Sister chromatid cohesion protein mis4 (mis4), Schizosaccharomyces pombe

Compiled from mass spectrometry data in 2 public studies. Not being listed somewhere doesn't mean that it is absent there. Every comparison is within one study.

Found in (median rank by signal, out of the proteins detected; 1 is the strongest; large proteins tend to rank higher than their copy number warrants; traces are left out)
• cultured cells: rank 1900 of 3600 (1 study)

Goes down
• Schizosaccharomyces pombe whole-cell lysates; phosphate-free medium for 4 h vs before starvation: 1.3-fold
• Schizosaccharomyces pombe whole-cell lysates; phosphate-free medium for 8 h vs before starvation: 1.5-fold
• Schizosaccharomyces pombe whole-cell lysates; phosphate-free medium for 12 h vs before starvation: 1.4-fold
• Schizosaccharomyces pombe whole-cell lysates; phosphate-free medium for 24 h vs before starvation: 1.7-fold